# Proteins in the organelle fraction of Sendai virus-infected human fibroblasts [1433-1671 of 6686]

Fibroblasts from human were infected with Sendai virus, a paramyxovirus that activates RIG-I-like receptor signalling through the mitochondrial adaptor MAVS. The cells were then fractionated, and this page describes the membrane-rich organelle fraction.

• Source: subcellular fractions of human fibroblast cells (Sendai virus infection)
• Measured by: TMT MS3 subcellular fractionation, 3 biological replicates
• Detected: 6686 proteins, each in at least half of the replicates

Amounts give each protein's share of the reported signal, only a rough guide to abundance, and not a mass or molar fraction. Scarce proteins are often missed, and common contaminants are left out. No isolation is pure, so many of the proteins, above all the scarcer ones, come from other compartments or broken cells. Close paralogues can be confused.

| symbol | description | organism | abundance (%) | known location |
| --- | --- | --- | --- | --- |
| DNAJB1 | DnaJ homolog subfamily B member 1 | Homo sapiens | 0.018 | cytoplasm and nucleus |
| PTPN14 | Tyrosine-protein phosphatase non-receptor type 14 | Homo sapiens | 0.018 | cytoplasm and cytoskeleton |
| NUMB | Protein numb homolog | Homo sapiens | 0.018 | cell membrane and endosome membrane |
| SFXN3 | Sideroflexin-3 | Homo sapiens | 0.018 | mitochondrion |
| C17orf75 | Protein Njmu-R1 | Homo sapiens | 0.018 | Golgi and cytoplasmic vesicle |
| H6PD | GDH/6PGL endoplasmic bifunctional protein | Homo sapiens | 0.018 | endoplasmic reticulum |
| CLINT1 | Clathrin interactor 1 | Homo sapiens | 0.018 | cytoplasm and perinuclear region |
| ARF1 | ADP-ribosylation factor 1 | Homo sapiens | 0.018 | Golgi and synapse |
| AGL | Glycogen debranching enzyme | Homo sapiens | 0.018 | cytoplasm |
| COL18A1 | Collagen alpha-1(XVIII) chain | Homo sapiens | 0.018 | secreted and extracellular space |
| SUPT6H | Transcription elongation factor SPT6 | Homo sapiens | 0.018 | nucleus |
| APOL2 | Apolipoprotein L2 | Homo sapiens | 0.018 | cytoplasm |
| MRPS9 | Small ribosomal subunit protein uS9m | Homo sapiens | 0.018 | mitochondrion |
| NPC1 | NPC intracellular cholesterol transporter 1 | Homo sapiens | 0.018 | late endosome membrane and lysosome |
| TRPV2 | Transient receptor potential cation channel subfamily V member 2 | Homo sapiens | 0.018 | cell membrane and cytoplasm |
| BAZ1B | Tyrosine-protein kinase BAZ1B | Homo sapiens | 0.018 | nucleus |
| KNTC1 | Kinetochore-associated protein 1 | Homo sapiens | 0.018 | cytoplasm and nucleus |
| CDC27 | Cell division cycle protein 27 homolog | Homo sapiens | 0.017 | nucleus and cytoplasm |
| ARHGAP5 | Rho GTPase-activating protein 5 | Homo sapiens | 0.017 | cytoplasm and cell membrane |
| LRRC40 | Leucine-rich repeat-containing protein 40 | Homo sapiens | 0.017 |  |
| SOD2 | Superoxide dismutase [Mn], mitochondrial | Homo sapiens | 0.017 | mitochondrion |
| SPCS2 | Signal peptidase complex subunit 2 | Homo sapiens | 0.017 | endoplasmic reticulum |
| RPLP1 | Large ribosomal subunit protein P1 | Homo sapiens | 0.017 |  |
| AHSA1 | Activator of 90 kDa heat shock protein ATPase homolog 1 | Homo sapiens | 0.017 | cytoplasm and cytosol |
| ECH1 | Delta(3,5)-Delta(2,4)-dienoyl-CoA isomerase, mitochondrial | Homo sapiens | 0.017 | mitochondrion and peroxisome |
| SUPT16H | FACT complex subunit SPT16 | Homo sapiens | 0.017 | nucleus and chromosome |
| ABHD12 | Lysophosphatidylserine lipase ABHD12 | Homo sapiens | 0.017 | endoplasmic reticulum |
| NFXL1 | NF-X1-type zinc finger protein NFXL1 | Homo sapiens | 0.017 | membrane |
| MAP4K4 | Mitogen-activated protein kinase kinase kinase kinase 4 | Homo sapiens | 0.017 | cytoplasm |
| RAB21 | Ras-related protein Rab-21 | Homo sapiens | 0.017 | endoplasmic reticulum and Golgi |
| ARMCX3 | Armadillo repeat-containing X-linked protein 3 | Homo sapiens | 0.017 | mitochondrion and cytoplasm |
| CDC42 | Cell division control protein 42 homolog | Homo sapiens | 0.017 | cell membrane and cytoplasm |
| PEX14 | Peroxisomal membrane protein PEX14 | Homo sapiens | 0.017 | peroxisome |
| DDX20 | Probable ATP-dependent RNA helicase DDX20 | Homo sapiens | 0.017 | cytoplasm and nucleus |
| IFI16 | Gamma-interferon-inducible protein 16 | Homo sapiens | 0.017 | nucleus and cytoplasm |
| KIRREL1 | Kin of IRRE-like protein 1 | Homo sapiens | 0.017 | cell membrane |
| TNRC6A | Trinucleotide repeat-containing gene 6A protein | Homo sapiens | 0.017 | cytoplasm and p-body |
| COG3 | Conserved oligomeric Golgi complex subunit 3 | Homo sapiens | 0.017 | Golgi |
| CAPZA1 | F-actin-capping protein subunit alpha-1 | Homo sapiens | 0.017 | cytoplasm and cytoskeleton |
| OXCT1 | Succinyl-CoA:3-ketoacid coenzyme A transferase 1, mitochondrial | Homo sapiens | 0.017 | mitochondrion |
| RPL35 | Large ribosomal subunit protein uL29 | Homo sapiens | 0.017 | cytoplasm |
| CDK1 | Cyclin-dependent kinase 1 | Homo sapiens | 0.017 | nucleus and cytoplasm |
| STX7 | Syntaxin-7 | Homo sapiens | 0.017 | early endosome membrane |
| PTPN9 | Tyrosine-protein phosphatase non-receptor type 9 | Homo sapiens | 0.017 | cytoplasm |
| SEMA3C | Semaphorin-3C | Homo sapiens | 0.017 | secreted |
| BSG | Basigin | Homo sapiens | 0.017 | melanosome and cell membrane |
| ARPC5L | Actin-related protein 2/3 complex subunit 5-like protein | Homo sapiens | 0.017 | cytoplasm and cytoskeleton |
| H3C1 | Histone H3.1 | Homo sapiens | 0.017 | nucleus and chromosome |
| CNTNAP1 | Contactin-associated protein 1 | Homo sapiens | 0.017 | membrane and cell junction |
| APLP2 | Amyloid beta precursor like protein 2 | Homo sapiens | 0.017 | cell membrane and nucleus |
| ASPM | Abnormal spindle-like microcephaly-associated protein | Homo sapiens | 0.017 | cytoplasm and cytoskeleton |
| UQCRB | Cytochrome b-c1 complex subunit 7 | Homo sapiens | 0.017 | mitochondrion |
| RASA4 | Ras GTPase-activating protein 4 | Homo sapiens | 0.017 | cytoplasm and cytosol |
| DAB2IP | Disabled homolog 2-interacting protein | Homo sapiens | 0.017 | cytoplasm and cell membrane |
| NAMPT | Nicotinamide phosphoribosyltransferase | Homo sapiens | 0.017 | nucleus and cytoplasm |
| TOMM34 | Mitochondrial import receptor subunit TOM34 | Homo sapiens | 0.017 | cytoplasm and mitochondrion |
| STX4 | Syntaxin-4 | Homo sapiens | 0.017 | cell membrane and cell projection |
| SCFD2 | Sec1 family domain-containing protein 2 | Homo sapiens | 0.017 |  |
| SUPV3L1 | ATP-dependent RNA helicase SUPV3L1, mitochondrial | Homo sapiens | 0.017 | nucleus and mitochondrion |
| SSR1 | Translocon-associated protein subunit alpha | Homo sapiens | 0.017 | endoplasmic reticulum |
| NMD3 | 60S ribosomal export protein NMD3 | Homo sapiens | 0.017 | cytoplasm and nucleus |
| YWHAG | 14-3-3 protein gamma | Homo sapiens | 0.017 | cytoplasm and cytosol |
| COG7 | Conserved oligomeric Golgi complex subunit 7 | Homo sapiens | 0.017 | Golgi |
| CKAP2L | Cytoskeleton-associated protein 2-like | Homo sapiens | 0.017 | cytoplasm and cytoskeleton |
| MCM2 | DNA replication licensing factor MCM2 | Homo sapiens | 0.017 | nucleus and chromosome |
| MINPP1 | Multiple inositol polyphosphate phosphatase 1 | Homo sapiens | 0.017 | endoplasmic reticulum and secreted |
| NCSTN | Nicastrin | Homo sapiens | 0.017 | membrane and cytoplasmic vesicle membrane |
| SCIN | Scinderin | Homo sapiens | 0.017 | cytoplasm and cytoskeleton |
| SRGAP1 | SLIT-ROBO Rho GTPase-activating protein 1 | Homo sapiens | 0.017 |  |
| ZC2HC1A | Zinc finger C2HC domain-containing protein 1A | Homo sapiens | 0.017 |  |
| DDX19B | ATP-dependent RNA helicase DDX19B | Homo sapiens | 0.017 | cytoplasm and nucleus |
| PRKCD | Protein kinase C delta type | Homo sapiens | 0.017 | cytoplasm and perinuclear region |
| PTPN11 | Tyrosine-protein phosphatase non-receptor type 11 | Homo sapiens | 0.017 | cytoplasm and nucleus |
| OGT | UDP-N-acetylglucosamine--peptide N-acetylglucosaminyltransferase 110 kDa subunit | Homo sapiens | 0.017 | nucleus and cytoplasm |
| ATP6V0D1 | V-type proton ATPase subunit d 1 | Homo sapiens | 0.017 | membrane and lysosome |
| DNM1 | Dynamin-1 | Homo sapiens | 0.017 | cell membrane and membrane |
| HSPA13 | Heat shock 70 kDa protein 13 | Homo sapiens | 0.017 | microsome and endoplasmic reticulum |
| ELP1 | Elongator complex protein 1 | Homo sapiens | 0.017 | cytoplasm and nucleus |
| ARHGEF17 | Rho guanine nucleotide exchange factor 17 | Homo sapiens | 0.017 |  |
| STAT3 | Signal transducer and activator of transcription 3 | Homo sapiens | 0.017 | cytoplasm and nucleus |
| TFAM | Transcription factor A, mitochondrial | Homo sapiens | 0.017 | mitochondrion |
| FMNL2 | Formin-like protein 2 | Homo sapiens | 0.017 | cytoplasm |
| MAPRE1 | Microtubule-associated protein RP/EB family member 1 | Homo sapiens | 0.017 | cytoplasm and cytoskeleton |
| PRDX2 | Peroxiredoxin-2 | Homo sapiens | 0.017 | cytoplasm |
| SNX8 | Sorting nexin-8 | Homo sapiens | 0.017 | early endosome membrane |
| RIPOR1 | Rho family-interacting cell polarization regulator 1 | Homo sapiens | 0.017 | cytoplasm and Golgi |
| DNAJC7 | DnaJ homolog subfamily C member 7 | Homo sapiens | 0.017 | cytoplasm and nucleus |
| HNRNPUL2 | Heterogeneous nuclear ribonucleoprotein U-like protein 2 | Homo sapiens | 0.017 | nucleus |
| PSMA5 | Proteasome subunit alpha type-5 | Homo sapiens | 0.017 | cytoplasm and nucleus |
| PAM | Peptidyl-glycine alpha-amidating monooxygenase | Homo sapiens | 0.017 | cytoplasmic vesicle and secretory vesicle membrane |
| RHOT2 | Mitochondrial Rho GTPase 2 | Homo sapiens | 0.017 | mitochondrion |
| MRPS7 | Small ribosomal subunit protein uS7m | Homo sapiens | 0.017 | mitochondrion |
| VPS51 | Vacuolar protein sorting-associated protein 51 homolog | Homo sapiens | 0.017 | Golgi and recycling endosome |
| CNN1 | Calponin-1 | Homo sapiens | 0.017 |  |
| CD59 | CD59 glycoprotein | Homo sapiens | 0.017 | cell membrane and secreted |
| SNX4 | Sorting nexin-4 | Homo sapiens | 0.017 | early endosome membrane |
| CD81 | CD81 antigen | Homo sapiens | 0.016 | cell membrane and basolateral cell membrane |
| HN | Hemagglutinin-neuraminidase | Sendai virus | 0.016 | virion membrane and host cell membrane |
| NDUFS2 | NADH dehydrogenase [ubiquinone] iron-sulfur protein 2, mitochondrial | Homo sapiens | 0.016 | mitochondrion |
| MIB1 | E3 ubiquitin-protein ligase MIB1 | Homo sapiens | 0.016 | cytoplasm and cytoskeleton |
| ECHDC1 | Ethylmalonyl-CoA decarboxylase | Homo sapiens | 0.016 | cytoplasm and cytosol |
| NT5DC3 | 5'-nucleotidase domain-containing protein 3 | Homo sapiens | 0.016 |  |
| PCYOX1 | Prenylcysteine oxidase 1 | Homo sapiens | 0.016 | lysosome |
| PRKAA1 | 5'-AMP-activated protein kinase catalytic subunit alpha-1 | Homo sapiens | 0.016 | cytoplasm and nucleus |
| VPS4B | Vacuolar protein sorting-associated protein 4B | Homo sapiens | 0.016 | late endosome membrane |
| MRPL45 | Large ribosomal subunit protein mL45 | Homo sapiens | 0.016 | mitochondrion |
| USP24 | Ubiquitin carboxyl-terminal hydrolase 24 | Homo sapiens | 0.016 |  |
| ATP6V1E1 | V-type proton ATPase subunit E 1 | Homo sapiens | 0.016 | apical cell membrane and cytoplasmic vesicle |
| EXTL3 | Exostosin-like 3 | Homo sapiens | 0.016 | endoplasmic reticulum and Golgi |
| MAVS | Mitochondrial antiviral-signaling protein | Homo sapiens | 0.016 | mitochondrion and peroxisome |
| PGRMC1 | Membrane-associated progesterone receptor component 1 | Homo sapiens | 0.016 | microsome membrane and smooth endoplasmic reticulum membrane |
| SRP9 | Signal recognition particle 9 kDa protein | Homo sapiens | 0.016 | cytoplasm |
| CAB39 | Calcium-binding protein 39 | Homo sapiens | 0.016 | cytoplasm |
| MRPS31 | Small ribosomal subunit protein mS31 | Homo sapiens | 0.016 | mitochondrion |
| B4GALT4 | Beta-1,4-galactosyltransferase 4 | Homo sapiens | 0.016 | Golgi and secreted |
| SIPA1L3 | Signal-induced proliferation-associated 1-like protein 3 | Homo sapiens | 0.016 | apical cell membrane |
| MICALL1 | MICAL-like protein 1 | Homo sapiens | 0.016 | recycling endosome membrane and late endosome membrane |
| PXK | PX domain-containing protein kinase-like protein | Homo sapiens | 0.016 | cytoplasm and cell membrane |
| NAPG | Gamma-soluble NSF attachment protein | Homo sapiens | 0.016 | membrane and Golgi |
| POSTN | Periostin | Homo sapiens | 0.016 | Golgi and secreted |
| MCCC2 | Methylcrotonoyl-CoA carboxylase beta chain, mitochondrial | Homo sapiens | 0.016 | mitochondrion |
| YWHAB | 14-3-3 protein beta/alpha | Homo sapiens | 0.016 | cytoplasm and melanosome |
| GK | Glycerol kinase | Homo sapiens | 0.016 | mitochondrion and nucleus |
| ITGB3 | Integrin beta-3 | Homo sapiens | 0.016 | cell membrane and cell projection |
| RAB10 | Ras-related protein Rab-10 | Homo sapiens | 0.016 | cytoplasmic vesicle membrane and Golgi |
| PBXIP1 | Pre-B-cell leukemia transcription factor-interacting protein 1 | Homo sapiens | 0.016 | cytoplasm and cytoskeleton |
| ACAA1 | 3-ketoacyl-CoA thiolase, peroxisomal | Homo sapiens | 0.016 | peroxisome |
| PAK4 | Serine/threonine-protein kinase PAK 4 | Homo sapiens | 0.016 | cytoplasm |
| ECM1 | Extracellular matrix protein 1 | Homo sapiens | 0.016 | secreted and extracellular space |
| UMPS | Uridine 5'-monophosphate synthase | Homo sapiens | 0.016 |  |
| ARPC5 | Actin-related protein 2/3 complex subunit 5 | Homo sapiens | 0.016 | cytoplasm and cytoskeleton |
| DHRS7 | Dehydrogenase/reductase SDR family member 7 | Homo sapiens | 0.016 | endoplasmic reticulum |
| MRPL11 | Large ribosomal subunit protein uL11m | Homo sapiens | 0.016 | mitochondrion |
| GNAQ | Guanine nucleotide-binding protein G(q) subunit alpha | Homo sapiens | 0.016 | cell membrane and Golgi |
| TMX1 | Thioredoxin-related transmembrane protein 1 | Homo sapiens | 0.016 | endoplasmic reticulum and mitochondrion |
| TMED4 | Transmembrane emp24 domain-containing protein 4 | Homo sapiens | 0.016 | endoplasmic reticulum |
| FDXR | NADPH:adrenodoxin oxidoreductase, mitochondrial | Homo sapiens | 0.016 | mitochondrion |
| XRN2 | 5'-3' exoribonuclease 2 | Homo sapiens | 0.016 | nucleus and nucleolus |
| RAP1B | Ras-related protein Rap-1b | Homo sapiens | 0.016 | cell membrane and cytoplasm |
| RAB23 | Ras-related protein Rab-23 | Homo sapiens | 0.016 | cell membrane and cytoplasm |
| TSFM | Elongation factor Ts, mitochondrial | Homo sapiens | 0.016 | mitochondrion |
| POLR2B | DNA-directed RNA polymerase II subunit RPB2 | Homo sapiens | 0.016 | nucleus |
| ACAP2 | Arf-GAP with coiled-coil, ANK repeat and PH domain-containing protein 2 | Homo sapiens | 0.016 | cell membrane and endosome membrane |
| GPX8 | Probable glutathione peroxidase 8 | Homo sapiens | 0.016 | membrane |
| SDC4 | Syndecan-4 | Homo sapiens | 0.016 | membrane and secreted |
| IFI35 | Interferon-induced 35 kDa protein | Homo sapiens | 0.016 | cytoplasm and nucleus |
| NMI | N-myc-interactor | Homo sapiens | 0.016 | cytoplasm and nucleus |
| PDAP1 | 28 kDa heat- and acid-stable phosphoprotein | Homo sapiens | 0.016 |  |
| BICC1 | Protein bicaudal C homolog 1 | Homo sapiens | 0.016 | cytoplasm |
| GATD3 | Glutamine amidotransferase-like class 1 domain-containing protein 3, mitochondrial | Homo sapiens | 0.016 | mitochondrion |
| DIAPH2 | Protein diaphanous homolog 2 | Homo sapiens | 0.016 | cytoplasm and cytosol |
| USP7 | Ubiquitin carboxyl-terminal hydrolase 7 | Homo sapiens | 0.016 | nucleus and cytoplasm |
| IDE | Insulin-degrading enzyme | Homo sapiens | 0.016 | cytoplasm and cytosol |
| SCPEP1 | Retinoid-inducible serine carboxypeptidase | Homo sapiens | 0.016 | secreted |
| TIAL1 | Nucleolysin TIAR | Homo sapiens | 0.016 | nucleus and cytoplasm |
| GALNT1 | Polypeptide N-acetylgalactosaminyltransferase 1 | Homo sapiens | 0.016 | Golgi and secreted |
| TRPA1 | Transient receptor potential cation channel subfamily A member 1 | Homo sapiens | 0.016 | cell membrane |
| EIF1AX | Eukaryotic translation initiation factor 1A, X-chromosomal | Homo sapiens | 0.016 | cytoplasm |
| KIF1C | Kinesin-like protein KIF1C | Homo sapiens | 0.016 | cytoplasm and cytoskeleton |
| CLCN7 | H(+)/Cl(-) exchange transporter 7 | Homo sapiens | 0.016 | lysosome |
| SMG8 | Nonsense-mediated mRNA decay factor SMG8 | Homo sapiens | 0.016 |  |
| SEMA3A | Semaphorin-3A | Homo sapiens | 0.016 | secreted |
| FECH | Ferrochelatase, mitochondrial | Homo sapiens | 0.016 | mitochondrion |
| FHL1 | Four and a half LIM domains protein 1 | Homo sapiens | 0.016 | cytoplasm and nucleus |
| CD248 | Endosialin | Homo sapiens | 0.016 | membrane |
| SNX12 | Sorting nexin-12 | Homo sapiens | 0.016 | membrane |
| PKD2 | Polycystin-2 | Homo sapiens | 0.016 | cell projection and cilium membrane |
| WASH2P | WAS protein family homolog 2 | Homo sapiens | 0.016 | early endosome membrane and recycling endosome membrane |
| TMED5 | Transmembrane emp24 domain-containing protein 5 | Homo sapiens | 0.016 | endoplasmic reticulum and Golgi |
| CD9 | CD9 antigen | Homo sapiens | 0.016 | cell membrane and membrane |
| BCAR3 | Breast cancer anti-estrogen resistance protein 3 | Homo sapiens | 0.016 | cytoplasm and cell junction |
| TAP2 | Antigen peptide transporter 2 | Homo sapiens | 0.016 | endoplasmic reticulum |
| REPS1 | RalBP1-associated Eps domain-containing protein 1 | Homo sapiens | 0.016 | membrane and clathrin-coated pit |
| GIT2 | ARF GTPase-activating protein GIT2 | Homo sapiens | 0.016 |  |
| FBLN1 | Fibulin-1 | Homo sapiens | 0.016 | secreted and extracellular space |
| EIF2D | Eukaryotic translation initiation factor 2D | Homo sapiens | 0.016 | cytoplasm |
| COG6 | Conserved oligomeric Golgi complex subunit 6 | Homo sapiens | 0.016 | Golgi |
| OSBPL5 | Oxysterol-binding protein-related protein 5 | Homo sapiens | 0.016 | endoplasmic reticulum |
| HSPA2 | Heat shock-related 70 kDa protein 2 | Homo sapiens | 0.016 | cytoplasm and cytoskeleton |
| HNRNPH1 | Heterogeneous nuclear ribonucleoprotein H | Homo sapiens | 0.016 | nucleus and nucleoplasm |
| RB1 | Retinoblastoma-associated protein | Homo sapiens | 0.016 | nucleus and cytoplasm |
| CNOT9 | CCR4-NOT transcription complex subunit 9 | Homo sapiens | 0.016 | nucleus and cytoplasm |
| CEP152 | Centrosomal protein of 152 kDa | Homo sapiens | 0.016 | cytoplasm and cytoskeleton |
| CIP2A | Protein CIP2A | Homo sapiens | 0.016 | cytoplasm and chromosome |
| ALDH9A1 | 4-trimethylaminobutyraldehyde dehydrogenase | Homo sapiens | 0.016 | cytoplasm and cytosol |
| UBE2N | Ubiquitin-conjugating enzyme E2 N | Homo sapiens | 0.016 | nucleus and cytoplasm |
| RALA | Ras-related protein Ral-A | Homo sapiens | 0.016 | cell membrane and cleavage furrow |
| PIN4 | Peptidyl-prolyl cis-trans isomerase NIMA-interacting 4 | Homo sapiens | 0.016 | nucleus and nucleolus |
| SRP14 | Signal recognition particle 14 kDa protein | Homo sapiens | 0.016 | cytoplasm |
| RUFY2 | RUN and FYVE domain-containing protein 2 | Homo sapiens | 0.016 | nucleus |
| GOLM1 | Golgi membrane protein 1 | Homo sapiens | 0.016 | Golgi |
| PSMD14 | 26S proteasome non-ATPase regulatory subunit 14 | Homo sapiens | 0.015 |  |
| TNRC6B | Trinucleotide repeat-containing gene 6B protein | Homo sapiens | 0.015 | cytoplasm and p-body |
| PRPF6 | Pre-mRNA-processing factor 6 | Homo sapiens | 0.015 | nucleus and nucleoplasm |
| APOOL | MICOS complex subunit MIC27 | Homo sapiens | 0.015 | mitochondrion |
| MARK2 | Serine/threonine-protein kinase MARK2 | Homo sapiens | 0.015 | cell membrane and cytoplasm |
| MCTS1 | Malignant T-cell-amplified sequence 1 | Homo sapiens | 0.015 | cytoplasm |
| TBC1D23 | TBC1 domain family member 23 | Homo sapiens | 0.015 | Golgi and cytoplasmic vesicle |
| CEMIP2 | Cell surface hyaluronidase CEMIP2 | Homo sapiens | 0.015 | cell membrane |
| GSK3B | Glycogen synthase kinase-3 beta | Homo sapiens | 0.015 | cytoplasm and nucleus |
| PAG1 | Phosphoprotein associated with glycosphingolipid-enriched microdomains 1 | Homo sapiens | 0.015 | cell membrane |
| STAT6 | Signal transducer and activator of transcription 6 | Homo sapiens | 0.015 | cytoplasm and nucleus |
| JAG1 | Protein jagged-1 | Homo sapiens | 0.015 | membrane and cell membrane |
| EIF4E2 | Eukaryotic translation initiation factor 4E type 2 | Homo sapiens | 0.015 | cytoplasm and p-body |
| ATP11B | Phospholipid-transporting ATPase IF | Homo sapiens | 0.015 | recycling endosome membrane and early endosome |
| KCNMA1 | Calcium-activated potassium channel subunit alpha-1 | Homo sapiens | 0.015 | cell membrane |
| POTEF | POTE ankyrin domain family member F | Homo sapiens | 0.015 | cytoplasm and cell cortex |
| RDH11 | Retinol dehydrogenase 11 | Homo sapiens | 0.015 | endoplasmic reticulum |
| STK3 | Serine/threonine-protein kinase 3 | Homo sapiens | 0.015 | cytoplasm and nucleus |
| ATP6V0A1 | V-type proton ATPase 116 kDa subunit a 1 | Homo sapiens | 0.015 | cytoplasmic vesicle and clathrin-coated vesicle membrane |
| ETFDH | Electron transfer flavoprotein-ubiquinone oxidoreductase, mitochondrial | Homo sapiens | 0.015 | mitochondrion |
| COPE | Coatomer subunit epsilon | Homo sapiens | 0.015 | cytoplasm and Golgi |
| ATAD1 | Outer mitochondrial transmembrane helix translocase | Homo sapiens | 0.015 | mitochondrion and peroxisome |
| ANK1 | Ankyrin-1 | Homo sapiens | 0.015 | cytoplasm and cytoskeleton |
| SLC1A5 | Neutral amino acid transporter B(0) | Homo sapiens | 0.015 | cell membrane and melanosome |
| TUBG2 | Tubulin gamma-2 chain | Homo sapiens | 0.015 | cytoplasm and cytoskeleton |
| PFKL | ATP-dependent 6-phosphofructokinase, liver type | Homo sapiens | 0.015 | cytoplasm |
| HTATIP2 | Protein HTATIP2 | Homo sapiens | 0.015 | cytoplasm |
| MOSPD2 | Motile sperm domain-containing protein 2 | Homo sapiens | 0.015 | endoplasmic reticulum |
| RASA1 | Ras GTPase-activating protein 1 | Homo sapiens | 0.015 | cytoplasm |
| SOAT1 | Sterol O-acyltransferase 1 | Homo sapiens | 0.015 | endoplasmic reticulum |
| PTGES2 | Prostaglandin E synthase 2 | Homo sapiens | 0.015 | Golgi and cytoplasm |
| SAMD4A | Protein Smaug homolog 1 | Homo sapiens | 0.015 | cytoplasm and cell projection |
| SLC16A3 | Monocarboxylate transporter 4 | Homo sapiens | 0.015 | cell membrane and basolateral cell membrane |
| TCOF1 | Treacle protein | Homo sapiens | 0.015 | nucleus and nucleolus |
| ADAM10 | Disintegrin and metalloproteinase domain-containing protein 10 | Homo sapiens | 0.015 | cell membrane and Golgi |
| SRGAP2 | SLIT-ROBO Rho GTPase-activating protein 2 | Homo sapiens | 0.015 | cell membrane and cell projection |
| STAT2 | Signal transducer and activator of transcription 2 | Homo sapiens | 0.015 | cytoplasm and nucleus |
| HNRNPD | Heterogeneous nuclear ribonucleoprotein D0 | Homo sapiens | 0.015 | nucleus and cytoplasm |
| KIF4A | Chromosome-associated kinesin KIF4A | Homo sapiens | 0.015 | nucleus and cytoplasm |
| NUF2 | Kinetochore protein Nuf2 | Homo sapiens | 0.015 | nucleus and chromosome |
| PITPNB | Phosphatidylinositol transfer protein beta isoform | Homo sapiens | 0.015 | Golgi and endoplasmic reticulum |
| SLMAP | Sarcolemmal membrane-associated protein | Homo sapiens | 0.015 | cell membrane and sarcolemma |
| SLC27A4 | Long-chain fatty acid transport protein 4 | Homo sapiens | 0.015 | endoplasmic reticulum |
| ANTXR2 | Anthrax toxin receptor 2 | Homo sapiens | 0.015 | cell membrane and endoplasmic reticulum |
| PRCP | Lysosomal Pro-X carboxypeptidase | Homo sapiens | 0.015 | lysosome |
| ETHE1 | Persulfide dioxygenase ETHE1, mitochondrial | Homo sapiens | 0.015 | cytoplasm and nucleus |
| ODF2 | Outer dense fiber protein 2 | Homo sapiens | 0.015 | cytoplasm and cytoskeleton |
| VAC14 | Protein VAC14 homolog | Homo sapiens | 0.015 | endosome membrane and microsome membrane |